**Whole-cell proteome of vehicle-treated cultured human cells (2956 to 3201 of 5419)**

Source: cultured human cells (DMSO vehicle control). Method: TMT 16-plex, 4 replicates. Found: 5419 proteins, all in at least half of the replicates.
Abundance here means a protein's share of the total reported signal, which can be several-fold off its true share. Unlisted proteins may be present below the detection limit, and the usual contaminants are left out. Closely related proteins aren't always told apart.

* MAFG Transcription factor MafG | 23 ppm
* RNF2 E3 ubiquitin-protein ligase RING2 | 23 ppm
* MTPN Myotrophin | 23 ppm
* NCOR2 Nuclear receptor corepressor 2 | 23 ppm
* TACC3 Transforming acidic coiled-coil-containing protein 3 | 23 ppm
* RUFY2 RUN and FYVE domain-containing protein 2 | 23 ppm
* TOR1B Torsin-1B | 23 ppm
* ALDH4A1 Delta-1-pyrroline-5-carboxylate dehydrogenase, mitochondrial | 23 ppm
* PEF1 Peflin | 23 ppm
* VPS11 Vacuolar protein sorting-associated protein 11 homolog | 23 ppm
* SYNE2 Nesprin-2 | 23 ppm
* PDIA5 Protein disulfide-isomerase A5 | 23 ppm
* STAMBP STAM-binding protein | 23 ppm
* SNX7 Sorting nexin-7 | 23 ppm
* COG4 Conserved oligomeric Golgi complex subunit 4 | 23 ppm
* PEX14 Peroxisomal membrane protein PEX14 | 23 ppm
* EWSR1 RNA-binding protein EWS | 22 ppm
* WDR5 WD repeat-containing protein 5 | 22 ppm
* PRRC2A Protein PRRC2A | 22 ppm
* PPP6C Serine/threonine-protein phosphatase 6 catalytic subunit | 22 ppm
* CCDC86 Coiled-coil domain-containing protein 86 | 22 ppm
* FAM50A Protein FAM50A | 22 ppm
* WDFY1 WD repeat and FYVE domain-containing protein 1 | 22 ppm
* VIRMA Protein virilizer homolog | 22 ppm
* AAAS Aladin | 22 ppm
* PLIN2 Perilipin-2 | 22 ppm
* PDXDC1 Pyridoxal-dependent decarboxylase domain-containing protein 1 | 22 ppm
* TGFB2 Transforming growth factor beta-2 proprotein | 22 ppm
* CHCHD6 MICOS complex subunit MIC25 | 22 ppm
* WBP2 WW domain-binding protein 2 | 22 ppm
* SERINC3 Serine incorporator 3 | 22 ppm
* TRAM2 Translocating chain-associated membrane protein 2 | 22 ppm
* MMAB Corrinoid adenosyltransferase MMAB | 22 ppm
* UBQLN1 Ubiquilin-1 | 22 ppm
* LARP4 La-related protein 4 | 22 ppm
* CHTF18 Chromosome transmission fidelity protein 18 homolog | 22 ppm
* EMC7 Endoplasmic reticulum membrane protein complex subunit 7 | 22 ppm
* DDX20 Probable ATP-dependent RNA helicase DDX20 | 22 ppm
* PUM1 Pumilio homolog 1 | 22 ppm
* ARHGEF7 Rho guanine nucleotide exchange factor 7 | 22 ppm
* WWC3 Protein WWC3 | 22 ppm
* USP47 Ubiquitin carboxyl-terminal hydrolase 47 | 22 ppm
* DDX27 Probable ATP-dependent RNA helicase DDX27 | 22 ppm
* NELFB Negative elongation factor B | 22 ppm
* CLPTM1L Lipid scramblase CLPTM1L | 22 ppm
* PBK Lymphokine-activated killer T-cell-originated protein kinase | 22 ppm
* TNFAIP2 Tumor necrosis factor alpha-induced protein 2 | 22 ppm
* MBTPS1 Membrane-bound transcription factor site-1 protease | 22 ppm
* ARL3 ADP-ribosylation factor-like protein 3 | 22 ppm
* CDA Cytidine deaminase | 22 ppm
* DGUOK Deoxyguanosine kinase, mitochondrial | 22 ppm
* LTBP4 Latent-transforming growth factor beta-binding protein 4 | 22 ppm
* PM20D2 Xaa-Arg dipeptidase | 22 ppm
* DAAM1 Disheveled-associated activator of morphogenesis 1 | 22 ppm
* STK4 Serine/threonine-protein kinase 4 | 22 ppm
* PTPRM Receptor-type tyrosine-protein phosphatase mu | 22 ppm
* HTRA1 Serine protease HTRA1 | 22 ppm
* DNAJB12 DnaJ homolog subfamily B member 12 | 22 ppm
* GALM Galactose mutarotase | 22 ppm
* FKBP7 Peptidyl-prolyl cis-trans isomerase FKBP7 | 22 ppm
* PNKP Bifunctional polynucleotide phosphatase/kinase | 21 ppm
* DDX19A ATP-dependent RNA helicase DDX19A | 21 ppm
* MFSD5 Molybdate-anion transporter | 21 ppm
* RUSF1 RUS family member 1 | 21 ppm
* COL1A2 Collagen alpha-2(I) chain | 21 ppm
* FASTKD2 FAST kinase domain-containing protein 2, mitochondrial | 21 ppm
* NUP37 Nucleoporin Nup37 | 21 ppm
* CCDC90B Coiled-coil domain-containing protein 90B, mitochondrial | 21 ppm
* SGTA Small glutamine-rich tetratricopeptide repeat-containing protein alpha | 21 ppm
* GSTZ1 Maleylacetoacetate isomerase | 21 ppm
* GNA12 Guanine nucleotide-binding protein subunit alpha-12 | 21 ppm
* N4BP2 NEDD4-binding protein 2 | 21 ppm
* NUP35 Nucleoporin NUP35 | 21 ppm
* SREK1 Splicing regulatory glutamine/lysine-rich protein 1 | 21 ppm
* RTN4IP1 NAD(P)H oxidoreductase RTN4IP1, mitochondrial | 21 ppm
* AMIGO2 Amphoterin-induced protein 2 | 21 ppm
* LYZ Lysozyme C | 21 ppm
* ITPRIP Inositol 1,4,5-trisphosphate receptor-interacting protein | 21 ppm
* UIMC1 BRCA1-A complex subunit RAP80 | 21 ppm
* CYBA Cytochrome b-245 light chain | 21 ppm
* AGO3 Protein argonaute-3 | 21 ppm
* GNPDA2 Glucosamine-6-phosphate deaminase 2 | 21 ppm
* PAK4 Serine/threonine-protein kinase PAK 4 | 21 ppm
* NCK1 SH2/SH3 adapter protein NCK1 | 21 ppm
* EXOSC2 Exosome complex component RRP4 | 21 ppm
* ESAM Endothelial cell-selective adhesion molecule | 21 ppm
* RDH13 Retinol dehydrogenase 13 | 21 ppm
* EMG1 Ribosomal RNA small subunit methyltransferase NEP1 | 21 ppm
* DERL2 Derlin-2 | 21 ppm
* OAF Out at first protein homolog | 21 ppm
* MRPL13 Large ribosomal subunit protein uL13m | 21 ppm
* RFC4 Replication factor C subunit 4 | 21 ppm
* SLC52A2 Solute carrier family 52, riboflavin transporter, member 2 | 21 ppm
* EXOSC5 Exosome complex component RRP46 | 21 ppm
* ZMYND8 MYND-type zinc finger-containing chromatin reader ZMYND8 | 21 ppm
* CCDC25 Coiled-coil domain-containing protein 25 | 21 ppm
* GTF2H1 General transcription factor IIH subunit 1 | 21 ppm
* MRPL23 Large ribosomal subunit protein uL23m | 21 ppm
* MAOA Amine oxidase [flavin-containing] A | 21 ppm
* THOC5 THO complex subunit 5 | 21 ppm
* ASCC3 Activating signal cointegrator 1 complex subunit 3 | 21 ppm
* MAN2B2 Epididymis-specific alpha-mannosidase | 21 ppm
* QTRT1 Queuine tRNA-ribosyltransferase catalytic subunit 1 | 21 ppm
* COG2 Conserved oligomeric Golgi complex subunit 2 | 21 ppm
* ITCH E3 ubiquitin-protein ligase Itchy homolog | 21 ppm
* IGFBP3 Insulin-like growth factor-binding protein 3 | 21 ppm
* BOLA3 BolA-like protein 3 | 21 ppm
* PLCD3 1-phosphatidylinositol 4,5-bisphosphate phosphodiesterase delta-3 | 21 ppm
* SIN3B Paired amphipathic helix protein Sin3b | 21 ppm
* PIGU GPI-anchor transamidase component PIGU | 21 ppm
* TRIM26 Tripartite motif-containing protein 26 | 21 ppm
* CHSY3 Chondroitin sulfate synthase 3 | 21 ppm
* PFDN2 Prefoldin subunit 2 | 21 ppm
* ARIH1 E3 ubiquitin-protein ligase ARIH1 | 21 ppm
* DLGAP5 Disks large-associated protein 5 | 21 ppm
* STAM Signal transducing adapter molecule 1 | 21 ppm
* VBP1 Prefoldin subunit 3 | 21 ppm
* VAMP2 Vesicle-associated membrane protein 2 | 21 ppm
* MAPRE3 Microtubule-associated protein RP/EB family member 3 | 21 ppm
* CD2BP2 CD2 antigen cytoplasmic tail-binding protein 2 | 21 ppm
* NIF3L1 NIF3-like protein 1 | 21 ppm
* LRRC8C Volume-regulated anion channel subunit LRRC8C | 21 ppm
* CLIP2 CAP-Gly domain-containing linker protein 2 | 21 ppm
* RPA2 Replication protein A 32 kDa subunit | 21 ppm
* PRTFDC1 Phosphoribosyltransferase domain-containing protein 1 | 21 ppm
* SRI Sorcin | 21 ppm
* CENPF Centromere protein F | 20 ppm
* EARS2 Nondiscriminating glutamyl-tRNA synthetase EARS2, mitochondrial | 20 ppm
* CPE Carboxypeptidase E | 20 ppm
* SPPL2A Signal peptide peptidase-like 2A | 20 ppm
* NME6 Nucleoside diphosphate kinase 6 | 20 ppm
* ARFRP1 ADP-ribosylation factor-related protein 1 | 20 ppm
* C9orf78 Splicing factor C9orf78 | 20 ppm
* LAMTOR1 Ragulator complex protein LAMTOR1 | 20 ppm
* KPNA1 Importin subunit alpha-5 | 20 ppm
* GMPR GMP reductase 1 | 20 ppm
* SP100 Nuclear autoantigen Sp-100 | 20 ppm
* WASL Actin nucleation-promoting factor WASL | 20 ppm
* PACS1 Phosphofurin acidic cluster sorting protein 1 | 20 ppm
* ADD1 Alpha-adducin | 20 ppm
* STING1 Stimulator of interferon genes protein | 20 ppm
* RSF1 Remodeling and spacing factor 1 | 20 ppm
* SEC14L2 SEC14-like protein 2 | 20 ppm
* PARP4 Protein mono-ADP-ribosyltransferase PARP4 | 20 ppm
* RNF113A E3 ubiquitin-protein ligase RNF113A | 20 ppm
* LSM14B Protein LSM14 homolog B | 20 ppm
* LARP7 La-related protein 7 | 20 ppm
* LRCH4 Leucine-rich repeat and calponin homology domain-containing protein 4 | 20 ppm
* ELMOD2 ELMO domain-containing protein 2 | 20 ppm
* NSUN4 5-cytosine rRNA methyltransferase NSUN4 | 20 ppm
* DIABLO Diablo IAP-binding mitochondrial protein | 20 ppm
* SRP9 Signal recognition particle 9 kDa protein | 20 ppm
* MDP1 Magnesium-dependent phosphatase 1 | 20 ppm
* RBM7 RNA-binding protein 7 | 20 ppm
* NUP210 Nuclear pore membrane glycoprotein 210 | 20 ppm
* GGT1 Glutathione hydrolase 1 proenzyme | 20 ppm
* TRIOBP TRIO and F-actin-binding protein | 20 ppm
* DPF2 Zinc finger protein ubi-d4 | 20 ppm
* NAT10 RNA cytidine acetyltransferase | 20 ppm
* BST2 Bone marrow stromal antigen 2 | 20 ppm
* PPP3CC Serine/threonine-protein phosphatase 2B catalytic subunit gamma isoform | 20 ppm
* OFD1 Centriole and centriolar satellite protein OFD1 | 20 ppm
* TBC1D9B TBC1 domain family member 9B | 20 ppm
* MEPCE 7SK snRNA methylphosphate capping enzyme | 20 ppm
* LIN7C Protein lin-7 homolog C | 20 ppm
* BIN3 Bridging integrator 3 | 20 ppm
* RAB23 Ras-related protein Rab-23 | 20 ppm
* CMC2 COX assembly mitochondrial protein 2 homolog | 20 ppm
* PKN1 Serine/threonine-protein kinase N1 | 20 ppm
* CXXC1 CXXC-type zinc finger protein 1 | 20 ppm
* QDPR Dihydropteridine reductase | 20 ppm
* ACSF3 Malonate--CoA ligase ACSF3, mitochondrial | 20 ppm
* STRN4 Striatin-4 | 20 ppm
* FKRP Ribitol 5-phosphate transferase FKRP | 20 ppm
* XPOT Exportin-T | 20 ppm
* CNNM3 Metal transporter CNNM3 | 20 ppm
* LAS1L Ribosomal biogenesis protein LAS1L | 20 ppm
* FAM98A Protein FAM98A | 20 ppm
* ATP6AP1 V-type proton ATPase subunit S1 | 20 ppm
* CCNYL1 Cyclin-Y-like protein 1 | 20 ppm
* NMT2 Glycylpeptide N-tetradecanoyltransferase 2 | 20 ppm
* DHTKD1 2-oxoadipate dehydrogenase complex component E1 | 20 ppm
* AACS Acetoacetyl-CoA synthetase | 20 ppm
* MTX2 Metaxin-2 | 20 ppm
* RETREG3 Reticulophagy regulator 3 | 20 ppm
* UBAC2 Ubiquitin-associated domain-containing protein 2 | 20 ppm
* TOMM22 Mitochondrial import receptor subunit TOM22 homolog | 20 ppm
* TTC4 Tetratricopeptide repeat protein 4 | 20 ppm
* MAP7D3 MAP7 domain-containing protein 3 | 20 ppm
* SYNE1 Nesprin-1 | 19 ppm
* BPTF Nucleosome-remodeling factor subunit BPTF | 19 ppm
* ERCC2 General transcription and DNA repair factor IIH helicase subunit XPD | 19 ppm
* RAB9A Ras-related protein Rab-9A | 19 ppm
* TRIM32 E3 ubiquitin-protein ligase TRIM32 | 19 ppm
* STXBP1 Syntaxin-binding protein 1 | 19 ppm
* DDR1 Epithelial discoidin domain-containing receptor 1 | 19 ppm
* MECP2 Methyl-CpG-binding protein 2 | 19 ppm
* TOP2A DNA topoisomerase 2-alpha | 19 ppm
* ACP1 Low molecular weight phosphotyrosine protein phosphatase | 19 ppm
* LIMS1 LIM and senescent cell antigen-like-containing domain protein 1 | 19 ppm
* PPIG Peptidyl-prolyl cis-trans isomerase G | 19 ppm
* DDX19B ATP-dependent RNA helicase DDX19B | 19 ppm
* NUDT2 Bis(5'-nucleosyl)-tetraphosphatase [asymmetrical] | 19 ppm
* PIP4K2C Phosphatidylinositol 5-phosphate 4-kinase type-2 gamma | 19 ppm
* WDR43 WD repeat-containing protein 43 | 19 ppm
* SEPTIN10 Septin-10 | 19 ppm
* DFFA DNA fragmentation factor subunit alpha | 19 ppm
* ZC3HC1 Zinc finger C3HC-type protein 1 | 19 ppm
* NOP14 Nucleolar protein 14 | 19 ppm
* OSBPL9 Oxysterol-binding protein-related protein 9 | 19 ppm
* KANK2 KN motif and ankyrin repeat domain-containing protein 2 | 19 ppm
* TCEAL3 Transcription elongation factor A protein-like 3 | 19 ppm
* CRNKL1 Crooked neck-like protein 1 | 19 ppm
* ACOT8 Acyl-coenzyme A thioesterase 8 | 19 ppm
* GALC Galactocerebrosidase | 19 ppm
* GAA Lysosomal alpha-glucosidase | 19 ppm
* CCNH Cyclin-H | 19 ppm
* RRM2 Ribonucleoside-diphosphate reductase subunit M2 | 19 ppm
* TCEA2 Transcription elongation factor A protein 2 | 19 ppm
* NGDN Neuroguidin | 19 ppm
* POLE3 DNA polymerase epsilon subunit 3 | 19 ppm
* LOXL4 Lysyl oxidase homolog 4 | 19 ppm
* MMS19 MMS19 nucleotide excision repair protein homolog | 19 ppm
* EI24 Etoposide-induced protein 2.4 homolog | 19 ppm
* GLMP Glycosylated lysosomal membrane protein | 19 ppm
* RPRD2 Regulation of nuclear pre-mRNA domain-containing protein 2 | 19 ppm
* BCL2L13 Bcl-2-like protein 13 | 19 ppm
* ARSB Arylsulfatase B | 19 ppm
* SMPD1 Sphingomyelin phosphodiesterase | 19 ppm
* NEO1 Neogenin | 19 ppm
* UBR7 Putative E3 ubiquitin-protein ligase UBR7 | 19 ppm
* DIMT1 Dimethyladenosine transferase | 19 ppm
* CRLF3 Cytokine receptor-like factor 3 | 19 ppm
* ESD S-formylglutathione hydrolase | 19 ppm
* MARS2 Methionine--tRNA ligase, mitochondrial | 19 ppm
* SEMA3C Semaphorin-3C | 19 ppm
* RGMB Repulsive guidance molecule B | 19 ppm
* PTPRK Receptor-type tyrosine-protein phosphatase kappa | 19 ppm
* NAPRT Nicotinate phosphoribosyltransferase | 19 ppm
* STUB1 E3 ubiquitin-protein ligase CHIP | 19 ppm
* ADAMTS1 A disintegrin and metalloproteinase with thrombospondin motifs 1 | 19 ppm
* CYP20A1 Cytochrome P450 20A1 | 19 ppm
* PPP4R3A Serine/threonine-protein phosphatase 4 regulatory subunit 3A | 19 ppm
* CCDC93 Coiled-coil domain-containing protein 93 | 19 ppm
* EHHADH Peroxisomal bifunctional enzyme | 19 ppm
* OTULIN Ubiquitin thioesterase otulin | 18 ppm